lysA-I (Diaminopimelate decarboxylase), Pseudomonas putida [Q88L58]

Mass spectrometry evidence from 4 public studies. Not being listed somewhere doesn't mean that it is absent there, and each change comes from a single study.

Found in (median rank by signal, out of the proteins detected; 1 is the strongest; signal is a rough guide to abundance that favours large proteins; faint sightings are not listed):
- cultured cells | #1400 of 2100 (3 studies, 510 to 1600)

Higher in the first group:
- isoprenol vs no isoprenol — Pseudomonas putida KT2440 strain HGL0638 cultured in M9 glucose medium — 1.5× (n=3)
- 0.5 uM PQQ vs DMSO, start-phase culture — Pseudomonas putida KT2440 cells — 2.8× (n=4)
- 50 uM PQQ vs DMSO, start-phase culture — Pseudomonas putida KT2440 cells — 4.7× (n=4)

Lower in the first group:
- L-malate added to D-alanine vs D-alanine alone — engineered Pseudomonas putida KT2440 strain grown in M9 minimal medium — 19× (n=3)
- acetate vs glucose as sole carbon source — rhamnolipid-producing Pseudomonas putida JAG1 (KT2440 derivative) cells grown in M9 mineral medium — 3× (n=5)